Homo sapiens NDUFB3, NADH dehydrogenase [ubiquinone] 1 beta subcomplex subunit 3 (entries 1 to 251 of 753)

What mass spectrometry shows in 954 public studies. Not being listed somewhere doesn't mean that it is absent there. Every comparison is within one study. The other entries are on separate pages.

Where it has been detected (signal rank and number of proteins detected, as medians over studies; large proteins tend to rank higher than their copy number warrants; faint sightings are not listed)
* interventricular septum — no. 250 of 5400 (1 study)
* heart — no. 220 of 2400 (6 studies, 200 to 670)
* jejunal enterocytes — no. 430 of 6200 (1 study)
* myocardium — no. 290 of 2800 (1 study)
* right atrial appendage — no. 350 of 3900 (1 study)
* temporal cortex — no. 390 of 4800 (2 studies, 350 to 440)
* left ventricle — no. 430 of 5000 (5 studies, 170 to 470)
* right ventricle myocardium — no. 310 of 2600 (1 study)
* soleus muscle — no. 510 of 4700 (2 studies, 230 to 790)
* left ventricle myocardium — no. 400 of 2700 (3 studies, 330 to 410)
* left atrium — no. 610 of 5300 (1 study)
* iPSC-derived dopaminergic neurons — no. 820 of 8800 (1 study)
* brainstem — no. 560 of 4000 (1 study)
* IMR-90 cells — no. 780 of 7500 (1 study)
* skeletal muscle — no. 420 of 2100 (16 studies, middle half 360 to 760)
* Merkel cell carcinoma xenograft tumor (Homo sapiens with Mus musculus) — no. 950 of 11000 (1 study)
* anterior lens capsule — no. 690 of 5500 (1 study)
* mobilized peripheral blood CD34+ cells — no. 850 of 8300 (1 study)
* teratoma — no. 560 of 3400 (1 study)
* heart left ventricle — no. 540 of 3100 (5 studies, 340 to 1300)
* skeletal muscle fibers — no. 450 of 2000 (6 studies, 170 to 750)
* colon goblet cells — no. 880 of 6800 (1 study)
* leukemic stem/progenitor cells — no. 970 of 7800 (1 study)
* occipital artery — no. 710 of 4200 (1 study)
* cerebral cortex — no. 820 of 5500 (5 studies, 710 to 2600)
* temporal artery — no. 740 of 4200 (1 study)
* CD4+ CAR-T cells — no. 830 of 5100 (1 study)
* jejunal mucosa — no. 960 of 6400 (1 study)
* primary hepatocytes — no. 850 of 4900 (3 studies, 720 to 920)
* KM12C cells — no. 1000 of 6800 (1 study)
* pheochromocytoma cells — no. 750 of 3600 (1 study)
* dentate gyrus — no. 870 of 4900 (1 study)
* microglia — no. 1100 of 7200 (1 study)
* right atrium — no. 940 of 5200 (2 studies, 610 to 1300)
* neurons — no. 1000 of 5800 (1 study)
* differentiated neurons — no. 760 of 3200 (1 study)
* MFM223 and MDA-MB-231 cells — no. 1100 of 6900 (1 study)
* cardiac organoids — no. 980 of 5200 (2 studies, 940 to 1000)
* prostate cancer organoids — no. 1100 of 7100 (1 study)
* hippocampus — no. 910 of 4100 (3 studies, 690 to 1700)
* differentiated neural progenitor cells — no. 1100 of 5900 (1 study)
* cerebellum — no. 880 of 3700 (5 studies, 680 to 2200)
* brain — no. 990 of 4700 (5 studies, 570 to 4400)
* iPSC-derived midbrain dopaminergic neurons — no. 1200 of 6800 (2 studies, 670 to 1700)
* sperm — no. 930 of 4000 (7 studies, 620 to 2500)
* parietal cortex — no. 900 of 3700 (1 study)
* prefrontal cortex — no. 1000 of 5000 (2 studies, 440 to 1600)
* BE(2)-C cells — no. 1300 of 7400 (1 study)
* left atrial appendage — no. 700 of 2200 (1 study)
* type 1 skeletal muscle fibers — no. 650 of 1900 (1 study)
* lung endothelial cells — no. 1400 of 8500 (1 study)
* neural stem cells — no. 1400 of 8400 (2 studies, 1300 to 1400)
* Purkinje cells — no. 890 of 3400 (1 study)
* KM12SM cells — no. 1300 of 6700 (1 study)
* metastatic pancreatic ductal adenocarcinoma tumor — no. 1300 of 7000 (1 study)
* transplanted colon organoids — no. 1100 of 4700 (1 study)
* NCI-H292 cells — no. 1200 of 6000 (1 study)
* brain endothelial cells — no. 1400 of 8500 (1 study)
* jejunal enteroids — no. 1300 of 6700 (1 study)
* CD8+ CAR-T cells — no. 1300 of 6400 (1 study)
* aortic endothelial cells — no. 1500 of 8600 (1 study)
* kidney endothelial cells — no. 1500 of 8500 (1 study)
* SK-N-BE(2)-C cells — no. 1100 of 4700 (1 study)
* frontal cortex — no. 1000 of 4100 (3 studies, 880 to 3800)
* fibroblasts — no. 1300 of 6800 (5 studies, 1300 to 4300)
* double-positive cells — no. 1200 of 5800 (1 study)
* patient-derived tumoroids — no. 1300 of 6600 (1 study)
* substantia nigra — no. 1200 of 4800 (3 studies, 430 to 1800)
* AML cells — no. 1300 of 6000 (3 studies, 1200 to 2800)
* liver endothelial cells — no. 1600 of 8400 (1 study)
* amniotic fluid cells — no. 890 of 2700 (1 study)
* cardiac endothelial cells — no. 1600 of 8400 (1 study)
* SupT1 cells — no. 840 of 2300 (1 study)
* KCNR cells — no. 1600 of 8700 (1 study)
* CD4+ T cells — no. 1500 of 7700 (3 studies, 1200 to 1800)
* liver metastasis — no. 1500 of 7000 (1 study)
* NUGC-4 cells — no. 870 of 2300 (1 study)
* SW620 cells — no. 1500 of 6800 (3 studies, 930 to 3300)
* white matter — no. 1000 of 3100 (4 studies, 630 to 2300)
* iPSC-derived cardiomyocytes — no. 1200 of 4600 (6 studies, 560 to 1700)
* iPSC-derived endothelial cells — no. 1500 of 6700 (1 study)
* BT12 cells — no. 890 of 2400 (1 study)
* HepG2 cells — no. 1500 of 7000 (16 studies, middle half 1200 to 1800)
* SH-SY5Y cells — no. 1600 of 7500 (12 studies, middle half 1500 to 2300)
* endothelial colony forming cells — no. 1700 of 8300 (1 study)
* germinal vesicle oocytes — no. 1500 of 6000 (1 study)
* JHOC-5 cells — no. 1600 of 6900 (2 studies)
* H1299 cells — no. 1600 of 7300 (3 studies, 1400 to 2300)
* HD-MB03 cells — no. 1200 of 4300 (2 studies, 1100 to 1400)
* granulosa cells — no. 1100 of 3400 (3 studies, 1100 to 1800)
* PSN1 cells — no. 1800 of 8900 (1 study)
* MUTZ-3 cells — no. 1200 of 4200 (1 study)
* MEG-01 cells — no. 1600 of 7300 (2 studies, 940 to 2300)
* pericytes (Homo sapiens with Human immunodeficiency virus 1 with Severe acute respiratory syndrome coronavirus 2) — no. 1500 of 6500 (1 study)
* neuroepithelial stem cells — no. 1100 of 3200 (1 study)
* kidney — no. 1100 of 3000 (8 studies, middle half 870 to 1700)
* thoracic aorta — no. 1600 of 6800 (1 study)
* OV231 cells — no. 1600 of 7200 (1 study)
* HLE-B3 cells — no. 1300 of 4600 (1 study)
* MAST109 cells — no. 1800 of 8700 (1 study)
* blood outgrowth endothelial cells — no. 1800 of 8300 (1 study)
* NCI-H660 cells — no. 1900 of 9500 (1 study)
* kidney cortex — no. 1300 of 4600 (2 studies, 990 to 1700)
* neural progenitor cells — no. 1700 of 7300 (3 studies, 1500 to 1900)
* pericytes (Homo sapiens with Severe acute respiratory syndrome coronavirus 2) — no. 1600 of 6500 (1 study)
* AC16 cells — no. 1600 of 6500 (2 studies, 1400 to 1800)
* stratum corneum — no. 1200 of 3500 (1 study)
* CuFi-5 cells — no. 1200 of 3700 (1 study)
* adrenal gland — no. 1600 of 6300 (3 studies, 1100 to 2500)
* skin organoid epidermis — no. 1700 of 7100 (1 study)
* HEK293 Flp-In cells — no. 1800 of 8400 (1 study)
* 2-cell embryo — no. 1600 of 6100 (1 study)
* chronic lymphocytic leukemia cells — no. 1300 of 4000 (2 studies, 970 to 1600)
* iPSC-derived microglia — no. 1100 of 3100 (3 studies, 1100 to 1500)
* muscle-tendon tissue — no. 1100 of 3000 (1 study)
* OVSAHO cells — no. 1400 of 5000 (1 study)
* prostate tumor orthograft (Homo sapiens with Mus musculus) — no. 1100 of 3000 (1 study)
* telencephalic organoids — no. 1600 of 5900 (1 study)
* Huh7 cells — no. 1800 of 7300 (10 studies, middle half 1400 to 2100)
* MCF7 and T47D cells — no. 1800 of 7400 (1 study)
* Mast97 cells — no. 2000 of 8700 (1 study)
* ileum — no. 1300 of 3500 (1 study)
* NCI-H2030 cells — no. 1600 of 5600 (2 studies, 1400 to 1700)
* esophagus — no. 1600 of 5900 (2 studies, 1600 to 1700)
* dorsolateral prefrontal cortex — no. 1100 of 2800 (1 study)
* sensorimotor cortex — no. 1200 of 3200 (1 study)
* lung adenocarcinoma cells — no. 1800 of 7100 (2 studies, 1600 to 2000)
* SK-MEL-2 cells — no. 1700 of 6600 (1 study)
* lung tumor — no. 1800 of 6800 (2 studies)
* bronchoalveolar lavage fluid — no. 1500 of 4600 (1 study)
* gingival fibroblasts (Homo sapiens with Human alphaherpesvirus 1) — no. 1600 of 5200 (1 study)
* type 2 skeletal muscle fibers — no. 940 of 1900 (1 study)
* H441 cells — no. 1900 of 7600 (3 studies, 1500 to 2000)
* iPSC-derived neurons — no. 1800 of 6800 (4 studies, 980 to 2800)
* pericytes — no. 1800 of 6500 (1 study)
* N/TERT-1 keratinocytes — no. 1800 of 6900 (1 study)
* A431 cells — no. 1800 of 6200 (4 studies, 870 to 3700)
* exocrine pancreas — no. 1700 of 5800 (2 studies, 1200 to 2200)
* temporal lobe — no. 1400 of 3800 (1 study)
* induced pluripotent stem cells — no. 2000 of 7800 (9 studies, middle half 1600 to 2500)
* BLM cells — no. 2000 of 7700 (1 study)
* medulla oblongata — no. 1200 of 2900 (1 study)
* 293T cells — no. 2000 of 7600 (1 study)
* A2780 cells — no. 1900 of 7300 (3 studies, 1500 to 2900)
* cardiac microtissue — no. 1300 of 3300 (1 study)
* diffuse intrinsic pontine glioma cells — no. 1300 of 3300 (1 study)
* hepatocyte spheroids — no. 1300 of 3200 (3 studies, 1000 to 1500)
* 293T cells (Homo sapiens with Severe acute respiratory syndrome coronavirus 2) — no. 2000 of 7600 (1 study)
* cytotrophoblast progenitor cells — no. 1200 of 2900 (1 study)
* kidney tubules — no. 1600 of 5000 (1 study)
* HMy2.C1R cells — no. 2000 of 7700 (1 study)
* AML blasts — no. 1800 of 5800 (2 studies, 770 to 2800)
* MCF10A cells — no. 1800 of 6000 (8 studies, middle half 1300 to 2400)
* middle temporal gyrus — no. 1300 of 3200 (1 study)
* SW1463 cells — no. 2200 of 8600 (1 study)
* adipocytes — no. 1400 of 3700 (2 studies, 860 to 2000)
* RPMI-8226 cells — no. 1900 of 6200 (2 studies, 1000 to 2700)
* pluripotent stem cells — no. 1800 of 5600 (1 study)
* motor cortex — no. 1300 of 3000 (1 study)
* proximal tubular epithelial cells — no. 1900 of 6400 (1 study)
* MV4-11 cells — no. 1900 of 6300 (6 studies, 820 to 3000)
* Huh7 cells (Homo sapiens with Severe acute respiratory syndrome coronavirus 2) — no. 2100 of 7600 (1 study)
* HEL cells — no. 1800 of 5500 (1 study)
* T24 cells — no. 1900 of 6400 (2 studies, 1800 to 2000)
* OVCAR-3 cells — no. 2200 of 8700 (2 studies, 1800 to 2700)
* T-REx-293 cells — no. 2000 of 7100 (2 studies, 1700 to 2300)
* bronchial epithelial cells — no. 1500 of 3700 (1 study)
* MKN45 cells — no. 1200 of 2400 (1 study)
* hepatocytes — no. 1400 of 3500 (7 studies, 920 to 1900)
* OMM2.3 cells — no. 1400 of 3300 (1 study)
* SEM cells — no. 2200 of 8100 (1 study)
* AMO-1 cells — no. 1500 of 3900 (2 studies, 1500 to 1600)
* CD4+CCR6+ T cells — no. 1700 of 5000 (1 study)
* HepaRG cells — no. 1200 of 2200 (2 studies, 1100 to 1200)
* liver — no. 1700 of 4800 (18 studies, middle half 1200 to 2200)
* colon organoids — no. 1800 of 5400 (2 studies, 1300 to 2300)
* umbilical vein endothelial cells — no. 1900 of 5600 (2 studies, 1600 to 2200)
* cholangiocytes — no. 2200 of 7500 (1 study)
* Ishikawa cells — no. 1800 of 5400 (2 studies, 1500 to 2100)
* LNCaP cells — no. 2000 of 6300 (5 studies, 1600 to 2100)
* aortic smooth muscle cells — no. 1800 of 5300 (1 study)
* prostate cancer cells — no. 2300 of 8400 (2 studies, 1500 to 3100)
* pancreatic duct-like organoids — no. 1600 of 4200 (1 study)
* PEO1 cells — no. 2000 of 6300 (1 study)
* blastocyst — no. 1900 of 5800 (1 study)
* Ramos cells — no. 1700 of 4500 (5 studies, 880 to 3100)
* hematopoietic stem cells — no. 1500 of 3500 (1 study)
* NCI-H1975 cells — no. 2300 of 7900 (1 study)
* colorectal tumor — no. 2000 of 6100 (3 studies, 1400 to 4000)
* HFF-1 cells — no. 1900 of 5400 (3 studies, 1200 to 2300)
* high-grade glioma — no. 1800 of 4600 (1 study)
* ES-2 cells — no. 1800 of 4800 (1 study)
* cardiac fibroblasts — no. 1600 of 3900 (1 study)
* olfactory bulb — no. 1400 of 3000 (2 studies, 1000 to 1800)
* occipital cortex — no. 1600 of 3800 (1 study)
* Panc-1 cells — no. 2200 of 7200 (4 studies, 2000 to 3000)
* neutrophils — no. 1800 of 5000 (1 study)
* BT-549 cells — no. 2200 of 7000 (3 studies, 2100 to 2800)
* astrocytes (Homo sapiens with Human immunodeficiency virus 1 with Severe acute respiratory syndrome coronavirus 2) — no. 2000 of 5600 (1 study)
* fibroblasts (Homo sapiens with Human betaherpesvirus 5) — no. 2200 of 6900 (1 study)
* CaOV3 cells — no. 1900 of 5000 (1 study)
* VCaP cells — no. 2100 of 6300 (2 studies, 1400 to 2800)
* glioblastoma primary cells — no. 1500 of 3200 (1 study)
* placenta barrier model — no. 2200 of 7000 (1 study)
* HT-29 cells — no. 2400 of 8300 (4 studies, 660 to 2700)
* bone marrow plasma cells — no. 1900 of 4900 (2 studies, 1500 to 2200)
* MCF-7 cells — no. 2100 of 6400 (20 studies, middle half 1700 to 2700)
* K562 cells — no. 2100 of 6500 (18 studies, middle half 1600 to 2900)
* pancreatic β-like cell spheroids — no. 1300 of 2400 (1 study)
* trophectoderm-like cells — no. 2500 of 8600 (1 study)
* hippocampal graft (Homo sapiens with Mus musculus) — no. 2300 of 7600 (1 study)
* rectal cancer — no. 1700 of 4000 (1 study)
* SW480 cells — no. 2200 of 6900 (7 studies, 1100 to 3700)
* HUVEC — no. 2200 of 6500 (5 studies, 900 to 4000)
* EBC-1 cells — no. 2300 of 7100 (1 study)
* skin tumor — no. 2200 of 6500 (1 study)
* induced neurons — no. 2200 of 6700 (4 studies, 960 to 3800)
* monocyte-derived macrophages — no. 2000 of 5700 (6 studies, 1500 to 2900)
* dermal fibroblasts — no. 2000 of 5700 (9 studies, middle half 1800 to 2300)
* colon mucosa — no. 1800 of 4200 (3 studies, 1600 to 2200)
* TT cells — no. 2500 of 8100 (1 study)
* intestinal organoid monolayers (Homo sapiens with microbial community) — no. 2200 of 6300 (1 study)
* T-ALL cells — no. 2400 of 7500 (1 study)
* skin fibroblasts — no. 1900 of 5000 (4 studies, 1400 to 4200)
* platelets — no. 1600 of 3300 (4 studies, 970 to 2000)
* astrocytes (Homo sapiens with Severe acute respiratory syndrome coronavirus 2) — no. 2100 of 5600 (1 study)
* T47D cells — no. 1900 of 4700 (6 studies, 1500 to 3500)
* bone marrow — no. 1700 of 3800 (2 studies, 1300 to 2100)
* SK-BR-3 cells — no. 2100 of 5600 (3 studies, 1400 to 2200)
* colorectal adenoma — no. 2000 of 5200 (2 studies, 1900 to 2100)
* pancreas — no. 2200 of 6200 (3 studies, 1600 to 4200)
* KM12 cells — no. 2100 of 5500 (2 studies, 1600 to 2500)
* SK-N-BE(2) cells — no. 2300 of 6600 (2 studies, 1500 to 3000)
* HEK293 cells — no. 2300 of 6800 (35 studies, middle half 1600 to 2600)
* iPSC-derived astrocytes (Homo sapiens with JC polyomavirus) — no. 2400 of 7600 (1 study)
* iPSC-derived macrophages — no. 1900 of 4500 (4 studies, 1200 to 2400)
* HBLAK cells — no. 1400 of 2400 (1 study)
* colon — no. 1900 of 4400 (5 studies, 1100 to 3300)
* MOLM-13 cells — no. 2400 of 7600 (2 studies, 1800 to 3100)
* H460 cells — no. 2300 of 6500 (1 study)
* low-grade serous ovarian carcinoma cell lines — no. 2100 of 5500 (1 study)
* glioblastoma tumor — no. 1600 of 3100 (1 study)
* induced hepatocytes — no. 2200 of 5900 (1 study)
* T cells — no. 1800 of 4000 (5 studies, 1400 to 2700)
* SaOS-2 cells — no. 2100 of 5400 (2 studies, 660 to 3500)
* memory T cells — no. 2100 of 5500 (1 study)
* colon cancer cells — no. 2200 of 6100 (1 study)
* naive T cells — no. 2100 of 5400 (1 study)
* Calu-3 cells — no. 2500 of 7400 (2 studies, 1900 to 3000)
* kidney tubulointerstitium — no. 2300 of 6800 (1 study)
* glioblastoma cells — no. 2400 of 6800 (4 studies, 1800 to 3900)